**PAPLN, Papilin in Macaca mulatta**

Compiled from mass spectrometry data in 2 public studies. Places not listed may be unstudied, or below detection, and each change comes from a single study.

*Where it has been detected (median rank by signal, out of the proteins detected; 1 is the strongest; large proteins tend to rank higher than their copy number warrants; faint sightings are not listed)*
- cerebrospinal fluid: no. 210 of 750 (1 study)
- skin of back: no. 1600 of 5300 (1 study)
- kidney: no. 1900 of 5900 (1 study)
- lung: no. 2600 of 6200 (1 study)
- hippocampus: no. 2800 of 5800 (1 study)
- facial skin: no. 2200 of 3400 (1 study)
- spleen: no. 4000 of 6400 (1 study)